# Pwp2 PWP2, small subunit processome component in Rattus norvegicus

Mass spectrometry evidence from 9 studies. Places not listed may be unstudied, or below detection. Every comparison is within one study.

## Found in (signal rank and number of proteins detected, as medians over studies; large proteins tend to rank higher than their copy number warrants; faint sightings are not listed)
  heart primordium — no. 1800 of 7200 (1 study)
  primitive heart tube — no. 2400 of 7100 (1 study)
  oligodendrocyte precursor cells — no. 2000 of 3400 (1 study)
  R28 cells — no. 2800 of 4200 (1 study)
  bone marrow mesenchymal stromal cells — no. 4000 of 7300 (1 study)
  NR8383 cells — no. 4100 of 6000 (1 study)
  INS-1E cells — no. 6500 of 10000 (1 study)

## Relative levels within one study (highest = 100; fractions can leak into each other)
  fractions of INS-1E cells: nucleus 100, membranes 19, whole 16, cytoplasm 4

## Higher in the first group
  colonic epithelial cells isolated from male Wistar Munich rats | bile acid diet (1% w/w, 10 days) vs control diet | 1.4× (n=5)
  membrane-enriched fraction of rat L6 myoblast cell line differentiated into myotubes | 3 days of differentiation vs undifferentiated myoblasts | 1.3× (n=3)
  neonatal rat ventricular myocytes in culture | Tbx18 transduction vs GFP transduction | 1.5× (n=5)

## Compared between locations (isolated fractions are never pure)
  Rattus norvegicus INS-1E cells | nucleus vs total lysate | 5.7× higher (n=3)